== Macaca mulatta PAICS (Bifunctional phosphoribosylaminoimidazole carboxylase/phosphoribosylaminoimidazole succinocarboxamide synthetase) ==

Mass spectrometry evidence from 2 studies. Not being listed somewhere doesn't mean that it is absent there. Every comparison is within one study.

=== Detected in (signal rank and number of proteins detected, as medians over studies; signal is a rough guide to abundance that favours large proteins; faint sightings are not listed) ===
  thymus; #1000 of 6800 (1 study)
  pituitary gland; #1100 of 7200 (1 study)
  fallopian tube; #1100 of 6400 (1 study)
  uterus; #1000 of 4800 (1 study)
  ovary; #1000 of 4400 (1 study)
  aortic arch; #1100 of 4800 (1 study)
  pancreas; #1200 of 5300 (1 study)
  hypothalamus; #1300 of 6100 (1 study)
  duodenum; #1300 of 5900 (1 study)
  carotid artery; #1200 of 4500 (1 study)
  ileocecum; #1300 of 5300 (1 study)
  cecum; #1400 of 6500 (1 study)
  thyroid gland; #1400 of 5000 (1 study)
  spleen; #1600 of 6400 (1 study)
  stomach; #1700 of 6600 (1 study)
  adrenal gland; #1700 of 7100 (1 study)
  liver; #1500 of 4900 (1 study)
  seminal plasma; #890 of 1600 (1 study)
  kidney; #1900 of 5900 (1 study)
  femoral artery; #1500 of 3500 (1 study)
  lung; #2000 of 6200 (1 study)
  hippocampus; #2000 of 5800 (1 study)
  superior temporal gyrus; #2100 of 6000 (1 study)
  skin of back; #2000 of 5300 (1 study)
  frontal pole; #2100 of 6000 (1 study)
  femoral vein; #1700 of 3300 (1 study)
  supramarginal gyrus; #2300 of 6200 (1 study)